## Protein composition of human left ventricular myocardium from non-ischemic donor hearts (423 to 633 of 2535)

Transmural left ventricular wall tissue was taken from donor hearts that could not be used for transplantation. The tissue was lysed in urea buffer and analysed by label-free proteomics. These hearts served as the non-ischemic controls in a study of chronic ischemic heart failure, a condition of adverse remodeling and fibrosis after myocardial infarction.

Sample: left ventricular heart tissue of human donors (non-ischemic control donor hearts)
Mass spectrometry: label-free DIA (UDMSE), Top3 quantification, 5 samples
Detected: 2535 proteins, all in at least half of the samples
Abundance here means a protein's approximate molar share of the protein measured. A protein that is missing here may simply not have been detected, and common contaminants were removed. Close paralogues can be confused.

{"gene": "NEB", "description": "Nebulin", "share (%)": 0.066}
{"gene": "SLC25A31", "description": "ADP/ATP translocase 4", "share (%)": 0.065}
{"gene": "TCAP", "description": "Telethonin", "share (%)": 0.065}
{"gene": "DDX17", "description": "Probable ATP-dependent RNA helicase DDX17", "share (%)": 0.065}
{"gene": "CDH13", "description": "Cadherin-13", "share (%)": 0.065}
{"gene": "ADPRHL1", "description": "Inactive ADP-ribosyltransferase ARH2", "share (%)": 0.065}
{"gene": "CLIC4", "description": "Chloride intracellular channel protein 4", "share (%)": 0.065}
{"gene": "AKR1B1", "description": "Aldo-keto reductase family 1 member B1", "share (%)": 0.065}
{"gene": "MIA2", "description": "Melanoma inhibitory activity protein 2", "share (%)": 0.065}
{"gene": "CALR", "description": "Calreticulin", "share (%)": 0.064}
{"gene": "MUC16", "description": "Mucin-16", "share (%)": 0.064}
{"gene": "IQCM", "description": "IQ domain-containing protein M", "share (%)": 0.064}
{"gene": "HEPH", "description": "Hephaestin", "share (%)": 0.064}
{"gene": "HNRNPU", "description": "Heterogeneous nuclear ribonucleoprotein U", "share (%)": 0.064}
{"gene": "OBSL1", "description": "Obscurin-like protein 1", "share (%)": 0.064}
{"gene": "UQCRQ", "description": "Cytochrome b-c1 complex subunit 8", "share (%)": 0.064}
{"gene": "CENPE", "description": "Centromere-associated protein E", "share (%)": 0.064}
{"gene": "EHD2", "description": "EH domain-containing protein 2", "share (%)": 0.064}
{"gene": "TTR", "description": "Transthyretin", "share (%)": 0.063}
{"gene": "PZP", "description": "Pregnancy zone protein", "share (%)": 0.063}
{"gene": "PDHA2", "description": "Pyruvate dehydrogenase E1 component subunit alpha, testis-specific form, mitochondrial", "share (%)": 0.063}
{"gene": "DDX3Y", "description": "ATP-dependent RNA helicase DDX3Y", "share (%)": 0.063}
{"gene": "JUP", "description": "Junction plakoglobin", "share (%)": 0.062}
{"gene": "HK1", "description": "Hexokinase-1", "share (%)": 0.062}
{"gene": "MYO10", "description": "Unconventional myosin-X", "share (%)": 0.062}
{"gene": "DSTN", "description": "Destrin", "share (%)": 0.062}
{"gene": "RPS2", "description": "Small ribosomal subunit protein uS5", "share (%)": 0.062}
{"gene": "MYL4", "description": "Myosin light chain 4", "share (%)": 0.062}
{"gene": "ITGA7", "description": "Integrin alpha-7", "share (%)": 0.061}
{"gene": "CD59", "description": "CD59 glycoprotein", "share (%)": 0.061}
{"gene": "FLNA", "description": "Filamin-A", "share (%)": 0.061}
{"gene": "NDUFA6", "description": "NADH dehydrogenase [ubiquinone] 1 alpha subcomplex subunit 6", "share (%)": 0.061}
{"gene": "TLN1", "description": "Talin-1", "share (%)": 0.061}
{"gene": "MYH9", "description": "Myosin-9", "share (%)": 0.061}
{"gene": "PDLIM3", "description": "PDZ and LIM domain protein 3", "share (%)": 0.061}
{"gene": "RNH1", "description": "Ribonuclease inhibitor", "share (%)": 0.061}
{"gene": "ACTBL2", "description": "Beta-actin-like protein 2", "share (%)": 0.061}
{"gene": "COL7A1", "description": "Collagen alpha-1(VII) chain", "share (%)": 0.06}
{"gene": "MYL10", "description": "Myosin regulatory light chain 10", "share (%)": 0.06}
{"gene": "ZC3H7A", "description": "Zinc finger CCCH domain-containing protein 7A", "share (%)": 0.06}
{"gene": "EZR", "description": "Ezrin", "share (%)": 0.06}
{"gene": "WAPL", "description": "Wings apart-like protein homolog", "share (%)": 0.06}
{"gene": "PLEC", "description": "Plectin", "share (%)": 0.06}
{"gene": "PSMA3", "description": "Proteasome subunit alpha type-3", "share (%)": 0.06}
{"gene": "VTN", "description": "Vitronectin", "share (%)": 0.06}
{"gene": "CPT1B", "description": "Carnitine O-palmitoyltransferase 1, muscle isoform", "share (%)": 0.06}
{"gene": "CHD5", "description": "Chromodomain-helicase-DNA-binding protein 5", "share (%)": 0.059}
{"gene": "G6PD", "description": "Glucose-6-phosphate 1-dehydrogenase", "share (%)": 0.059}
{"gene": "RHOBTB1", "description": "Rho-related BTB domain-containing protein 1", "share (%)": 0.059}
{"gene": "CANX", "description": "Calnexin", "share (%)": 0.059}
{"gene": "SPEF2", "description": "Sperm flagellar protein 2", "share (%)": 0.059}
{"gene": "APOO", "description": "MICOS complex subunit MIC26", "share (%)": 0.058}
{"gene": "IGHA1", "description": "Immunoglobulin heavy constant alpha 1", "share (%)": 0.058}
{"gene": "ACSL5", "description": "Long-chain-fatty-acid--CoA ligase 5", "share (%)": 0.058}
{"gene": "IDH3B", "description": "Isocitrate dehydrogenase [NAD] subunit beta, mitochondrial", "share (%)": 0.058}
{"gene": "KAT6A", "description": "Histone acetyltransferase KAT6A", "share (%)": 0.058}
{"gene": "GSTK1", "description": "Glutathione S-transferase kappa 1", "share (%)": 0.057}
{"gene": "MYO5A", "description": "Unconventional myosin-Va", "share (%)": 0.057}
{"gene": "ACACB", "description": "Acetyl-CoA carboxylase 2", "share (%)": 0.057}
{"gene": "ERCC6", "description": "DNA excision repair protein ERCC-6", "share (%)": 0.057}
{"gene": "SYNJ2", "description": "Synaptojanin-2", "share (%)": 0.057}
{"gene": "NDUFC2", "description": "NADH dehydrogenase [ubiquinone] 1 subunit C2", "share (%)": 0.057}
{"gene": "NID2", "description": "Nidogen-2", "share (%)": 0.057}
{"gene": "SERPINB6", "description": "Serpin B6", "share (%)": 0.057}
{"gene": "ATP1A3", "description": "Sodium/potassium-transporting ATPase subunit alpha-3", "share (%)": 0.056}
{"gene": "PPA2", "description": "Inorganic pyrophosphatase 2, mitochondrial", "share (%)": 0.056}
{"gene": "KIAA1549", "description": "UPF0606 protein KIAA1549", "share (%)": 0.056}
{"gene": "RPL4", "description": "Large ribosomal subunit protein uL4", "share (%)": 0.056}
{"gene": "MYLK", "description": "Myosin light chain kinase, smooth muscle", "share (%)": 0.056}
{"gene": "HNRNPK", "description": "Heterogeneous nuclear ribonucleoprotein K", "share (%)": 0.056}
{"gene": "CCT2", "description": "T-complex protein 1 subunit beta", "share (%)": 0.056}
{"gene": "PDIA3", "description": "Protein disulfide-isomerase A3", "share (%)": 0.055}
{"gene": "MT-ATP6", "description": "ATP synthase F(0) complex subunit a", "share (%)": 0.055}
{"gene": "GRHPR", "description": "Glyoxylate reductase/hydroxypyruvate reductase", "share (%)": 0.055}
{"gene": "GC", "description": "Vitamin D-binding protein", "share (%)": 0.055}
{"gene": "DSG2", "description": "Desmoglein-2", "share (%)": 0.055}
{"gene": "AKAP9", "description": "A-kinase anchor protein 9", "share (%)": 0.054}
{"gene": "COL6A6", "description": "Collagen alpha-6(VI) chain", "share (%)": 0.054}
{"gene": "PRPF8", "description": "Pre-mRNA-processing-splicing factor 8", "share (%)": 0.054}
{"gene": "LAMB1", "description": "Laminin subunit beta-1", "share (%)": 0.054}
{"gene": "HSPA12B", "description": "Heat shock 70 kDa protein 12B", "share (%)": 0.054}
{"gene": "DPYSL2", "description": "Dihydropyrimidinase-related protein 2", "share (%)": 0.054}
{"gene": "LRPPRC", "description": "Leucine-rich PPR motif-containing protein, mitochondrial", "share (%)": 0.054}
{"gene": "FERMT2", "description": "Fermitin family homolog 2", "share (%)": 0.054}
{"gene": "NDUFB6", "description": "NADH dehydrogenase [ubiquinone] 1 beta subcomplex subunit 6", "share (%)": 0.054}
{"gene": "APC", "description": "Adenomatous polyposis coli protein", "share (%)": 0.054}
{"gene": "CAMK2D", "description": "Calcium/calmodulin-dependent protein kinase type II subunit delta", "share (%)": 0.054}
{"gene": "STIP1", "description": "Stress-induced-phosphoprotein 1", "share (%)": 0.053}
{"gene": "RNF214", "description": "RING finger protein 214", "share (%)": 0.053}
{"gene": "HNRNPA2B1", "description": "Heterogeneous nuclear ribonucleoproteins A2/B1", "share (%)": 0.053}
{"gene": "BRD10", "description": "Uncharacterized bromodomain-containing protein 10", "share (%)": 0.053}
{"gene": "ITPR1", "description": "Inositol 1,4,5-trisphosphate-gated calcium channel ITPR1", "share (%)": 0.053}
{"gene": "MAP3K4", "description": "Mitogen-activated protein kinase kinase kinase 4", "share (%)": 0.053}
{"gene": "DNHD1", "description": "Dynein heavy chain domain-containing protein 1", "share (%)": 0.053}
{"gene": "FABP4", "description": "Fatty acid-binding protein, adipocyte", "share (%)": 0.053}
{"gene": "ZNF638", "description": "Zinc finger protein 638", "share (%)": 0.053}
{"gene": "PDHX", "description": "Pyruvate dehydrogenase protein X component, mitochondrial", "share (%)": 0.052}
{"gene": "NDUFA12", "description": "NADH dehydrogenase [ubiquinone] 1 alpha subcomplex subunit 12", "share (%)": 0.052}
{"gene": "CEP164", "description": "Centrosomal protein of 164 kDa", "share (%)": 0.052}
{"gene": "UBA1", "description": "Ubiquitin-like modifier-activating enzyme 1", "share (%)": 0.052}
{"gene": "GCSH", "description": "Glycine cleavage system H protein, mitochondrial", "share (%)": 0.052}
{"gene": "ALAD", "description": "Delta-aminolevulinic acid dehydratase", "share (%)": 0.052}
{"gene": "PFKP", "description": "ATP-dependent 6-phosphofructokinase, platelet type", "share (%)": 0.052}
{"gene": "P4HB", "description": "Protein disulfide-isomerase", "share (%)": 0.052}
{"gene": "UACA", "description": "Uveal autoantigen with coiled-coil domains and ankyrin repeats", "share (%)": 0.052}
{"gene": "TRAPPC9", "description": "Trafficking protein particle complex subunit 9", "share (%)": 0.052}
{"gene": "MYH4", "description": "Myosin-4", "share (%)": 0.052}
{"gene": "PCNX4", "description": "Pecanex-like protein 4", "share (%)": 0.051}
{"gene": "RPS27A", "description": "Ubiquitin-ribosomal protein eS31 fusion protein", "share (%)": 0.051}
{"gene": "CEP128", "description": "Centrosomal protein of 128 kDa", "share (%)": 0.051}
{"gene": "CLSPN", "description": "Claspin", "share (%)": 0.051}
{"gene": "MYH15", "description": "Myosin-15", "share (%)": 0.051}
{"gene": "LRRK1", "description": "Leucine-rich repeat serine/threonine-protein kinase 1", "share (%)": 0.051}
{"gene": "FAM162A", "description": "Protein FAM162A", "share (%)": 0.051}
{"gene": "ASAH1", "description": "Acid ceramidase", "share (%)": 0.051}
{"gene": "DNAH3", "description": "Dynein axonemal heavy chain 3", "share (%)": 0.05}
{"gene": "TNRC18", "description": "Trinucleotide repeat-containing gene 18 protein", "share (%)": 0.05}
{"gene": "BOD1L1", "description": "Biorientation of chromosomes in cell division protein 1-like 1", "share (%)": 0.05}
{"gene": "DNAH8", "description": "Dynein axonemal heavy chain 8", "share (%)": 0.05}
{"gene": "H3C1", "description": "Histone H3.1", "share (%)": 0.05}
{"gene": "TUBA8", "description": "Tubulin alpha-8 chain", "share (%)": 0.049}
{"gene": "PHF2", "description": "Lysine-specific demethylase PHF2", "share (%)": 0.049}
{"gene": "HSP90B1", "description": "Endoplasmin", "share (%)": 0.049}
{"gene": "TAGLN", "description": "Transgelin", "share (%)": 0.049}
{"gene": "VPS13A", "description": "Intermembrane lipid transfer protein VPS13A", "share (%)": 0.049}
{"gene": "ARL6IP5", "description": "PRA1 family protein 3", "share (%)": 0.049}
{"gene": "GSTO1", "description": "Glutathione S-transferase omega-1", "share (%)": 0.048}
{"gene": "CCDC141", "description": "Coiled-coil domain-containing protein 141", "share (%)": 0.048}
{"gene": "AFG3L2", "description": "Mitochondrial inner membrane m-AAA protease component AFG3L2", "share (%)": 0.048}
{"gene": "HEATR5B", "description": "HEAT repeat-containing protein 5B", "share (%)": 0.048}
{"gene": "ACADS", "description": "Short-chain specific acyl-CoA dehydrogenase, mitochondrial", "share (%)": 0.048}
{"gene": "LYST", "description": "Lysosomal-trafficking regulator", "share (%)": 0.047}
{"gene": "BAG3", "description": "BAG family molecular chaperone regulator 3", "share (%)": 0.047}
{"gene": "UBR4", "description": "E3 ubiquitin-protein ligase UBR4", "share (%)": 0.047}
{"gene": "TRIO", "description": "Triple functional domain protein", "share (%)": 0.047}
{"gene": "CP", "description": "Ceruloplasmin", "share (%)": 0.047}
{"gene": "OPA1", "description": "Dynamin-like GTPase OPA1, mitochondrial", "share (%)": 0.047}
{"gene": "SEPTIN9", "description": "Septin-9", "share (%)": 0.047}
{"gene": "CFAP47", "description": "Cilia- and flagella-associated protein 47", "share (%)": 0.047}
{"gene": "MYO18B", "description": "Unconventional myosin-XVIIIb", "share (%)": 0.047}
{"gene": "NDUFS6", "description": "NADH dehydrogenase [ubiquinone] iron-sulfur protein 6, mitochondrial", "share (%)": 0.047}
{"gene": "BMP1", "description": "Bone morphogenetic protein 1", "share (%)": 0.047}
{"gene": "MUC19", "description": "Mucin-19", "share (%)": 0.047}
{"gene": "HSD17B10", "description": "3-hydroxyacyl-CoA dehydrogenase type-2", "share (%)": 0.047}
{"gene": "GYG1", "description": "Glycogenin-1", "share (%)": 0.046}
{"gene": "HNRNPA1L2", "description": "Heterogeneous nuclear ribonucleoprotein A1-like 2", "share (%)": 0.046}
{"gene": "DNAH11", "description": "Dynein axonemal heavy chain 11", "share (%)": 0.046}
{"gene": "SRGAP3", "description": "SLIT-ROBO Rho GTPase-activating protein 3", "share (%)": 0.046}
{"gene": "CMYA5", "description": "Cardiomyopathy-associated protein 5", "share (%)": 0.046}
{"gene": "VPS13D", "description": "Intermembrane lipid transfer protein VPS13D", "share (%)": 0.046}
{"gene": "ANKAR", "description": "Ankyrin and armadillo repeat-containing protein", "share (%)": 0.046}
{"gene": "NDUFB1", "description": "NADH dehydrogenase [ubiquinone] 1 beta subcomplex subunit 1", "share (%)": 0.046}
{"gene": "UTP20", "description": "Small subunit processome component 20 homolog", "share (%)": 0.046}
{"gene": "VPS13C", "description": "Intermembrane lipid transfer protein VPS13C", "share (%)": 0.046}
{"gene": "FLNB", "description": "Filamin-B", "share (%)": 0.046}
{"gene": "PSMD2", "description": "26S proteasome non-ATPase regulatory subunit 2", "share (%)": 0.046}
{"gene": "USP49", "description": "Ubiquitin carboxyl-terminal hydrolase 49", "share (%)": 0.045}
{"gene": "ATP1B1", "description": "Sodium/potassium-transporting ATPase subunit beta-1", "share (%)": 0.045}
{"gene": "IPO5", "description": "Importin-5", "share (%)": 0.045}
{"gene": "LIG4", "description": "DNA ligase 4", "share (%)": 0.045}
{"gene": "FN1", "description": "Fibronectin", "share (%)": 0.045}
{"gene": "DBI", "description": "Acyl-CoA-binding protein", "share (%)": 0.045}
{"gene": "DCN", "description": "Decorin", "share (%)": 0.045}
{"gene": "CDC42BPG", "description": "Serine/threonine-protein kinase MRCK gamma", "share (%)": 0.045}
{"gene": "COL11A2", "description": "Collagen alpha-2(XI) chain", "share (%)": 0.045}
{"gene": "PCDHGA12", "description": "Protocadherin gamma-A12", "share (%)": 0.045}
{"gene": "DEUP1", "description": "Deuterosome assembly protein 1", "share (%)": 0.045}
{"gene": "FRY", "description": "Protein furry homolog", "share (%)": 0.045}
{"gene": "NDUFA3", "description": "NADH dehydrogenase [ubiquinone] 1 alpha subcomplex subunit 3", "share (%)": 0.045}
{"gene": "FRMPD3", "description": "FERM and PDZ domain-containing protein 3", "share (%)": 0.045}
{"gene": "KGD4", "description": "Alpha-ketoglutarate dehydrogenase component 4", "share (%)": 0.044}
{"gene": "TAGLN2", "description": "Transgelin-2", "share (%)": 0.044}
{"gene": "ATP5MJ", "description": "ATP synthase F(0) complex subunit j, mitochondrial", "share (%)": 0.044}
{"gene": "MYO1H", "description": "Unconventional myosin-Ih", "share (%)": 0.044}
{"gene": "ANKHD1", "description": "Ankyrin repeat and KH domain-containing protein 1", "share (%)": 0.044}
{"gene": "CAPZA2", "description": "F-actin-capping protein subunit alpha-2", "share (%)": 0.044}
{"gene": "ESF1", "description": "ESF1 homolog", "share (%)": 0.044}
{"gene": "AMOTL2", "description": "Angiomotin-like protein 2", "share (%)": 0.044}
{"gene": "DNAH1", "description": "Dynein axonemal heavy chain 1", "share (%)": 0.044}
{"gene": "CUL7", "description": "Cullin-7", "share (%)": 0.044}
{"gene": "RPL30", "description": "Large ribosomal subunit protein eL30", "share (%)": 0.044}
{"gene": "IGHG3", "description": "Immunoglobulin heavy constant gamma 3", "share (%)": 0.044}
{"gene": "DNM1L", "description": "Dynamin-1-like protein", "share (%)": 0.044}
{"gene": "RYR2", "description": "Ryanodine receptor 2", "share (%)": 0.044}
{"gene": "DYNC1H1", "description": "Cytoplasmic dynein 1 heavy chain 1", "share (%)": 0.044}
{"gene": "KIF20B", "description": "Kinesin-like protein KIF20B", "share (%)": 0.044}
{"gene": "HINT2", "description": "Adenosine 5'-monophosphoramidase HINT2", "share (%)": 0.043}
{"gene": "MAP1B", "description": "Microtubule-associated protein 1B", "share (%)": 0.043}
{"gene": "ARHGAP45", "description": "Rho GTPase-activating protein 45", "share (%)": 0.043}
{"gene": "HDGF", "description": "Hepatoma-derived growth factor", "share (%)": 0.043}
{"gene": "MT-ND5", "description": "NADH-ubiquinone oxidoreductase chain 5", "share (%)": 0.043}
{"gene": "EIF5A", "description": "Eukaryotic translation initiation factor 5A-1", "share (%)": 0.043}
{"gene": "FSTL1", "description": "Follistatin-related protein 1", "share (%)": 0.043}
{"gene": "SMS", "description": "Spermine synthase", "share (%)": 0.043}
{"gene": "AQP1", "description": "Aquaporin-1", "share (%)": 0.043}
{"gene": "C2CD3", "description": "C2 domain-containing protein 3", "share (%)": 0.043}
{"gene": "X99999", "description": "Contaminant, Monster Antibody Chain", "share (%)": 0.043}
{"gene": "SGCG", "description": "Gamma-sarcoglycan", "share (%)": 0.043}
{"gene": "EIF3A", "description": "Eukaryotic translation initiation factor 3 subunit A", "share (%)": 0.042}
{"gene": "STIM1", "description": "Stromal interaction molecule 1", "share (%)": 0.042}
{"gene": "ACSS1", "description": "Acetyl-coenzyme A synthetase 2-like, mitochondrial", "share (%)": 0.042}
{"gene": "RAB8B", "description": "Ras-related protein Rab-8B", "share (%)": 0.042}
{"gene": "BDH1", "description": "D-beta-hydroxybutyrate dehydrogenase, mitochondrial", "share (%)": 0.042}
{"gene": "MSN", "description": "Moesin", "share (%)": 0.042}
{"gene": "TINAGL1", "description": "Tubulointerstitial nephritis antigen-like", "share (%)": 0.042}
{"gene": "CTSB", "description": "Cathepsin B", "share (%)": 0.042}
{"gene": "CSTB", "description": "Cystatin-B", "share (%)": 0.041}
{"gene": "NDUFS7", "description": "NADH dehydrogenase [ubiquinone] iron-sulfur protein 7, mitochondrial", "share (%)": 0.041}
{"gene": "CHD7", "description": "Chromodomain-helicase-DNA-binding protein 7", "share (%)": 0.041}
{"gene": "ACOT13", "description": "Acyl-coenzyme A thioesterase 13", "share (%)": 0.041}
{"gene": "NDUFB5", "description": "NADH dehydrogenase [ubiquinone] 1 beta subcomplex subunit 5, mitochondrial", "share (%)": 0.041}